## Over-ripe versus green berry mesocarp in Niagara Rosada grape (rows 1–166 of 999)

The mesocarp of over-ripe berries (E-L 39) is compared with that of hard green berries before veraison (E-L 33). The material is Niagara Rosada, a table grape derived from a Vitis labrusca × V. vinifera hybrid. Over this span the flesh softens, accumulates sugar and largely stops photosynthesising, and this cultivar's mesocarp is reported to lose vitality early.

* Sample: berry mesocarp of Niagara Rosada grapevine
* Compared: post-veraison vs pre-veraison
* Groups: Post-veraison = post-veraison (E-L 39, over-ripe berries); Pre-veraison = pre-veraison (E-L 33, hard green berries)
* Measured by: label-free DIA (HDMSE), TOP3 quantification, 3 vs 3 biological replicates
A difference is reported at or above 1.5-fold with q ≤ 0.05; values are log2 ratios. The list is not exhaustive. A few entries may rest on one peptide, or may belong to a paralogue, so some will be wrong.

Of 1385 proteins tested, 468 were higher and 531 lower in “Post-veraison” than in “Pre-veraison”.

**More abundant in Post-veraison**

| gene | protein id | name | log2 ratio | q |
| --- | --- | --- | --- | --- |
| VIT_02s0025g04330 | F6HUH1 | Thaumatin-like protein | +8.6 | 6e-08 |
| VIT_01s0011g05110 | A5BAX1 | Bet_v_1 domain-containing protein | +8.3 | 2e-06 |
| VIT_05s0094g00280 | F6HAW3 | chitinase | +8.1 | 2e-07 |
| VIT_14s0171g00100 | D7UBD5 | Phytocyanin domain-containing protein | +6.6 | 6e-08 |
| VIT_03s0063g01330 | D7TPR8 | Fe2OG dioxygenase domain-containing protein | +6.2 | 3e-07 |
| VIT_19s0093g00190 | F6HR74 | Glutathione transferase | +6.2 | 4e-05 |
| VIT_02s0025g04310 | F6HUG9 | Thaumatin-like protein | +5.9 | 3e-07 |
| VIT_06s0061g00550 | D7SNC1 | Xyloglucan endotransglucosylase/hydrolase | +5.9 | 3e-07 |
| VIT_18s0001g12830 | E0CQG0 | Mannan endo-1,4-beta-mannosidase | +5.7 | 3e-07 |
| VIT_07s0005g02710 | F6HZG4 | DUF7705 domain-containing protein | +5.5 | 9e-07 |
| VIT_17s0000g02480 | D7SJA1 | EF-hand domain-containing protein | +5.3 | 6e-08 |
| VIT_02s0033g01330 | D7U3Z9 | ACB domain-containing protein | +5.2 | 6e-05 |
| VIT_08s0007g07690 | F6HL98 | LRRNT_2 domain-containing protein | +5.1 | 5e-06 |
| VIT_08s0007g03690 | D7TJ39 | IU_nuc_hydro domain-containing protein | +4.9 | 7e-07 |
| VIT_03s0038g03570 | D7U4U5 | L-ascorbate oxidase-like | +4.8 | 3e-07 |
| VIT_08s0040g01200 | F6HR63 | 3-oxoacyl-[acyl-carrier-protein] reductase FabG | +4.7 | 5e-07 |
| VIT_18s0041g00370 | F6I413 | Cystatin domain-containing protein | +4.7 | 2e-05 |
| VIT_07s0005g00290 | F6HZ39 | UspA domain-containing protein | +4.7 | 3e-07 |
| VIT_01s0011g05600 | F6HFE4 | Gnk2-homologous domain-containing protein | +4.6 | 2e-06 |
| VIT_14s0060g01320 | F6I4S1 | Usp domain-containing protein | +4.6 | 2e-06 |
| VIT_18s0001g00360 | F6H0C4 | Phosphoprotein ECPP44 | +4.4 | 5e-06 |
| VIT_04s0044g01620 | D7U4B6 | RING-type E3 ubiquitin transferase | +4.3 | 1e-06 |
| VIT_08s0007g06040 | F6HLL9 | Glucan endo-1,3-beta-D-glucosidase | +4.3 | 2e-05 |
| VIT_04s0044g01110 | A5C0I8 | Alcohol dehydrogenase 1 | +4.3 | 6e-08 |
| VIT_19s0015g02880 | F6I523 | Glutathione transferase | +4.3 | 3e-07 |
| VIT_19s0014g02460 | F6H232 | Phytocyanin domain-containing protein | +4.2 | 5e-06 |
| VIT_14s0068g01210 | D7SVI7 | Zerumbone synthase | +4.1 | 2e-07 |
| VIT_03s0017g01210 | D7TU92 | Protein EXORDIUM-like 2 | +4.0 | 3e-07 |
| VIT_11s0118g00200 | F6HCG2 | Sucrose-phosphate synthase | +4.0 | 1e-06 |
| VIT_05s0077g01990 | F6H6W3 | AB hydrolase-1 domain-containing protein | +3.9 | 3e-07 |
| grip28 | Q9M4H8 | Putative pectin methylesterase inhibitor | +3.9 | 4e-06 |
| VIT_04s0008g04210 | D7SUH5 | Two-on-two hemoglobin-3 | +3.8 | 2e-05 |
| VIT_18s0001g13250 | A5AML5 | Thioredoxin | +3.7 | 3e-07 |
| VIT_14s0108g01320 | D7SXH0 | Phytocyanin domain-containing protein | +3.6 | 4e-06 |
| VIT_08s0058g01230 | F6GXX3 | Non-specific lipid-transfer protein | +3.6 | 8e-05 |
| VIT_02s0025g03600 | F6HUD1 | Glutathione peroxidase | +3.5 | 7e-06 |
| VIT_19s0014g03130 | E0CSN8 | DUF3700 domain-containing protein | +3.5 | 2e-05 |
| HT6 | Q4U339 | Putative hexose transporter | +3.5 | 8e-07 |
| VIT_06s0004g05730 | D7SK62 | Usp domain-containing protein | +3.5 | 8e-06 |
| VIT_05s0062g00980 | D7U9L7 | Aldo_ket_red domain-containing protein | +3.5 | 2e-06 |
| Trxh1 | F6GWR8 | Thioredoxin h1 | +3.4 | 2e-06 |

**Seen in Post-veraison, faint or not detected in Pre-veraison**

| symbol | protein id | protein | replicates detected |
| --- | --- | --- | --- |
| VIT_06s0004g02560 | F6GU22 | Kiwellin | 3/3 |
| Chi4D | Q7XAU6 | Class IV chitinase | 3/3 |
| VIT_02s0025g04300 | A5C9F1 | Thaumatin-like protein | 3/3 |
| VIT_14s0066g01210 | D7TWP2 | Carbonic anhydrase | 3/3 |
| VIT_07s0005g00170 | F6HZ34 | Stress-related protein | 3/3 |
| VIT_14s0081g00030 | D7TXF5 | Pathogenesis-related protein 4 | 3/3 |
| VIT_17s0000g03280 | F6GTP3 | AAI domain-containing protein | 3/3 |
| VIT_11s0118g00370 | F6HCH1 | Fe2OG dioxygenase domain-containing protein | 3/3 |
| VIT_11s0016g04920 | D7TBY0 | Uncharacterized protein | 3/3 |
| VIT_18s0001g01080 | F6H0E6 | Thioredoxin-like fold domain-containing protein | 3/3 |
| VIT_01s0011g03670 | D7T937 | Aspergillus nuclease S(1) | 3/3 |
| VIT_19s0015g02680 | F6I511 | Glutathione transferase | 3/3 |
| VIT_14s0068g01760 | D7SVM9 | Uncharacterized protein | 3/3 |
| VIT_14s0036g00930 | F6H5Z7 | Ubiquitin-like domain-containing protein | 3/3 |
| VIT_18s0001g11930 | F6H040 | Pathogenesis-related protein 5 | 3/3 |
| VIT_09s0002g00580 | D7TZL8 | GDSL esterase/lipase 1 | 3/3 |
| VIT_09s0018g01490 | F6HBX5 | Methanol O-anthraniloyltransferase | 3/3 |
| VIT_00s0274g00080 | D7SSM6 | NAD(P)H dehydrogenase (quinone) | 3/3 |
| VIT_17s0000g05600 | F6GTA9 | (-)-isopiperitenol/(-)-carveol dehydrogenase, mitochondrial | 3/3 |
| VIT_05s0020g02540 | D7T6Q0 | DLH domain-containing protein | 3/3 |
| VIT_02s0234g00100 | D7T5I6 | Ubiquitin carboxyl-terminal hydrolase | 3/3 |
| VIT_18s0001g06060 | F6H0R6 | Glycosyltransferase N-terminal domain-containing protein | 3/3 |
| VIT_08s0007g02770 | F6HKP0 | M20_dimer domain-containing protein | 3/3 |
| VIT_15s0021g02700 | D7SLR0 | Expansin-B2 | 3/3 |
| VIT_10s0003g02760 | D7TJZ9 | Coatomer subunit zeta | 3/3 |
| VIT_11s0052g00320 | D7SQF9 | Calcium-transporting ATPase | 3/3 |
| VIT_05s0020g03860 | F6HDS7 | Hcy-binding domain-containing protein | 3/3 |
| VIT_14s0060g02260 | D7U9U7 | AAA domain-containing protein | 3/3 |
| VIT_04s0023g03600 | F6GWL8 | Rhodanese domain-containing protein | 3/3 |
| VIT_00s0323g00070 | A5CBR6 | PMEI domain-containing protein | 3/3 |
| VIT_17s0000g05580 | D7SIH0 | (-)-isopiperitenol/(-)-carveol dehydrogenase, mitochondrial | 3/3 |
| VIT_01s0010g03600 | F6HGA5 | REF/SRPP-like protein | 3/3 |
| VIT_11s0016g02200 | F6HGW2 | Beta-galactosidase | 3/3 |
| VIT_05s0020g02340 | D7T6N1 | Peptide-methionine (R)-S-oxide reductase | 3/3 |
| VIT_17s0000g00660 | A5AYJ4 | Metalloenzyme domain-containing protein | 3/3 |
| VIT_05s0077g01930 | D7SYA8 | Sucrose synthase | 3/3 |
| VIT_00s0186g00080 | D7UDJ9 | Small ubiquitin-related modifier | 3/3 |
| VIT_18s0001g13790 | F6H064 | Cytochrome P450 83B1 | 3/3 |
| VIT_03s0063g01210 | D7TPQ5 | Fe2OG dioxygenase domain-containing protein | 3/3 |
| VIT_05s0077g01550 | D7SY75 | Bet_v_1 domain-containing protein | 3/3 |
| VIT_14s0060g01300 | D7UA20 | Usp domain-containing protein | 3/3 |
| VIT_14s0066g02370 | D7TWZ4 | E2F/DP family winged-helix DNA-binding domain-containing protein | 3/3 |

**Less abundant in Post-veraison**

| symbol | protein id | protein | log2 ratio | q |
| --- | --- | --- | --- | --- |
| VIT_15s0048g00370 | F6I397 | Transketolase | -6.1 | 2e-07 |
| VIT_14s0060g00480 | F6I4H0 | S-adenosylmethionine synthase | -6.0 | 3e-07 |
| VIT_17s0000g09370 | F6GTR5 | Elongation factor Tu | -5.4 | 3e-07 |
| VIT_09s0002g00810 | D7TZN7 | (S)-2-hydroxy-acid oxidase | -5.4 | 1e-06 |
| F3H | A2ICC8 | Flavanone 3-hydroxylase | -5.2 | 3e-07 |
| VIT_00s0333g00040 | F6I1Z8 | VOC domain-containing protein | -5.0 | 1e-06 |
| VIT_05s0102g00710 | A5B8T3 | PfkB domain-containing protein | -5.0 | 3e-07 |
| VIT_10s0116g00560 | D7T5P6 | Tyrosinase_Cu-bd domain-containing protein | -4.8 | 7e-06 |
| VIT_16s0022g02200 | F6HAR0 | Subtilisin-like protease SBT1.3 | -4.7 | 1e-06 |
| VIT_05s0077g01670 | F6H6V1 | Bet_v_1 domain-containing protein | -4.6 | 0.0003 |
| VIT_06s0004g05180 | D7SKB2 | ATPase_AAA_core domain-containing protein | -4.6 | 3e-07 |
| VIT_09s0018g01870 | F6HBZ6 | D-3-phosphoglycerate dehydrogenase | -4.5 | 7e-06 |
| VIT_14s0066g00220 | F6HUT0 | Elongation factor Tu | -4.4 | 6e-06 |
| VIT_18s0001g03660 | D7TL78 | ACT domain-containing protein | -4.3 | 3e-07 |
| VIT_18s0001g14310 | A5ANR7 | Fe2OG dioxygenase domain-containing protein | -4.2 | 2e-06 |
| VIT_10s0003g00890 | F6HM73 | Mg-protoporphyrin IX chelatase | -4.2 | 5e-06 |
| VIT_15s0046g00360 | A5AKV9 | Peptidase A1 domain-containing protein | -4.2 | 3e-07 |
| cpn21 | Q6B4V4 | Chloroplast chaperonin 21 | -4.1 | 2e-06 |
| VIT_06s0004g08160 | D7SJI2 | Uncharacterized protein | -4.0 | 2e-07 |
| VIT_18s0001g13870 | F6H068 | DUF4005 domain-containing protein | -3.9 | 4e-06 |
| VIT_03s0038g04490 | F6I0M3 | diaminopimelate decarboxylase | -3.9 | 1e-05 |
| VIT_03s0038g00670 | A5BDH7 | Fructose-bisphosphate aldolase | -3.8 | 8e-07 |
| VIT_07s0031g00980 | D7SW04 | Aminotran_1_2 domain-containing protein | -3.8 | 4e-05 |
| VIT_07s0005g02220 | F6HZE1 | Chlorophyll a-b binding protein, chloroplastic | -3.8 | 1e-06 |
| VIT_18s0001g06250 | F6H0X2 | Phospho-2-dehydro-3-deoxyheptonate aldolase | -3.8 | 6e-07 |
| VIT_17s0000g08390 | D7SHS1 | 1-deoxy-D-xylulose-5-phosphate reductoisomerase | -3.8 | 3e-06 |
| VIT_17s0000g02010 | F6GSP3 | Protein kinase domain-containing protein | -3.7 | 2e-06 |
| VIT_13s0067g02870 | F6HC36 | Chalcone-flavonone isomerase family protein | -3.7 | 2e-06 |
| VIT_14s0066g02550 | D7TX08 | Plasma membrane ATPase | -3.7 | 3e-06 |
| VIT_00s0615g00020 | D7ST12 | PKS_ER domain-containing protein | -3.7 | 1e-05 |
| VIT_06s0004g00240 | D7SLM9 | RuBisCO large subunit-binding protein subunit beta, chloroplastic | -3.7 | 2e-07 |
| VIT_18s0001g08250 | A5BZF5 | Tubulin alpha chain | -3.6 | 8e-07 |
| VIT_05s0049g01790 | D6CH07 | Uncharacterized protein | -3.6 | 2e-05 |
| VIT_08s0040g00980 | A5ATG8 | Tubulin beta chain | -3.6 | 5e-07 |
| VIT_14s0068g00680 | F6H409 | Glyceraldehyde-3-phosphate dehydrogenase | -3.5 | 9e-06 |
| VIT_00s1217g00010 | D0VBC1 | Phospho-2-dehydro-3-deoxyheptonate aldolase | -3.5 | 0.002 |
| VIT_17s0000g03690 | A5C718 | Ribulose bisphosphate carboxylase small subunit | -3.5 | 1e-06 |
| VIT_06s0004g04440 | F6GV28 | Osmotin-like protein | -3.5 | 3e-06 |
| VIT_12s0057g00630 | A5ASG6 | Chlorophyll a-b binding protein, chloroplastic | -3.5 | 5e-07 |
| VIT_06s0061g01300 | A5BWG3 | Arogenate dehydratase | -3.5 | 2e-06 |
| VIT_17s0000g04490 | F6GTG4 | Rhodanese domain-containing protein | -3.4 | 8e-07 |

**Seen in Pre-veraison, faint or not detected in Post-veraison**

| gene | protein id | protein name | replicates detected |
| --- | --- | --- | --- |
| psbA | B6VJV1 | Photosystem II protein D1 | 3/3 |
| ANS | A2ICC9 | Anthocyanidin synthase | 3/3 |
| VIT_19s0014g03160 | E0CSP0 | NADPH-protochlorophyllide oxidoreductase | 3/3 |
| VIT_06s0004g08150 | A5BRL4 | Trans-cinnamate 4-monooxygenase | 3/3 |
| VIT_04s0023g03510 | D7SNZ1 | Ferredoxin--NADP reductase, chloroplastic | 3/3 |
| CHS | A2ICC5 | Chalcone synthase | 3/3 |
| VIT_12s0028g00320 | A5BPB2 | Chlorophyll a-b binding protein, chloroplastic | 3/3 |
| VIT_13s0064g00440 | F6HBC7 | Methyltransferase | 3/3 |
| VIT_00s0480g00060 | F6I2B7 | Tyrosinase_Cu-bd domain-containing protein | 3/3 |
| CHS3 | Q8W3P6 | Chalcone synthase | 3/3 |
| VIT_11s0037g00570 | F6HYK9 | Spermidine hydroxycinnamoyl transferase | 3/3 |
| VIT_00s0346g00080 | D7TRR8 | PKS_ER domain-containing protein | 3/3 |
| VIT_18s0001g02550 | A5B0X9 | Delta-aminolevulinic acid dehydratase | 3/3 |
| VIT_08s0007g07260 | D7TI76 | Tubulin alpha chain | 3/3 |
| VIT_18s0001g07960 | F6GZK4 | Serine hydroxymethyltransferase | 3/3 |
| VIT_05s0077g01210 | D7SY46 | dihydrolipoyl dehydrogenase | 3/3 |
| VIT_18s0001g09360 | F6GZN7 | Subtilisin-like protease SBT1.7 | 3/3 |
| VIT_06s0004g02620 | A5BPT8 | Phenylalanine ammonia-lyase | 3/3 |
| VIT_06s0004g01750 | F6GU89 | LRRNT_2 domain-containing protein | 3/3 |
| VIT_14s0068g01960 | F6H3X4 | Acetolactate synthase | 3/3 |
| VIT_19s0014g00160 | A5C4U9 | Chlorophyll a-b binding protein, chloroplastic | 3/3 |
| VIT_00s0734g00030 | F6HD87 | Uncharacterized protein | 3/3 |
| VIT_16s0050g00080 | A5C962 | Remorin | 3/3 |
| VIT_15s0046g02000 | F6I658 | Polygalacturonase | 3/3 |
| VIT_04s0044g01670 | F6I0C7 | Methyltransferase PMT26 | 3/3 |
| VIT_00s1355g00010 | D7TGE8 | ATP-dependent Clp protease proteolytic subunit | 3/3 |
| VIT_14s0108g01330 | D0VBC0 | Chorismate mutase | 3/3 |
| VIT_15s0048g02580 | D7U830 | Pyruvate dehydrogenase E1 component subunit alpha | 3/3 |
| VIT_01s0026g00220 | F6HPN2 | Aldedh domain-containing protein | 3/3 |
| VIT_00s0759g00010 | D7ST07 | Hydroxymethylbilane synthase | 3/3 |
| VIT_11s0103g00550 | F6I5N7 | Subtilisin-like protease SBT2.5 | 3/3 |
| VIT_00s0391g00070 | F6HJL1 | Phospho-2-dehydro-3-deoxyheptonate aldolase | 3/3 |
| VIT_00s0771g00020 | F6HJT8 | Uncharacterized protein | 3/3 |
| VIT_09s0018g01190 | F6HBS8 | Shikimate O-hydroxycinnamoyltransferase | 3/3 |
| VIT_18s0001g06720 | D7TLI1 | Rieske domain-containing protein | 3/3 |
| VIT_18s0001g14450 | E0CQ75 | Ferredoxin--NADP reductase, chloroplastic | 3/3 |
| VIT_09s0002g02240 | F6HY21 | Chaperonin CPN60-like 2, mitochondrial | 3/3 |
| VIT_02s0025g01000 | D7TVB7 | V-type proton ATPase subunit E | 3/3 |
| VIT_12s0057g01310 | F6HHQ8 | O-fucosyltransferase family protein | 3/3 |
| VIT_12s0142g00610 | D7TMQ2 | Citrate synthase | 3/3 |
| VIT_16s0050g00830 | F6H6K0 | BAHD acyltransferase DCR | 3/3 |
| VIT_13s0064g00170 | F6HBE6 | Ribosomal protein | 3/3 |

Pathogenesis-related proteins dominate the increases, together with alcohol dehydrogenase 1 and sucrose-phosphate synthase; thaumatin-like proteins and chitinases are the largest. Falling are chloroplast functions, including photosystem II D1 protein, chlorophyll a-b binding proteins and the chlorophyll biosynthesis enzymes Mg-protoporphyrin IX chelatase and delta-aminolevulinic acid dehydratase. Chalcone synthase and anthocyanidin synthase are not detected in over-ripe flesh.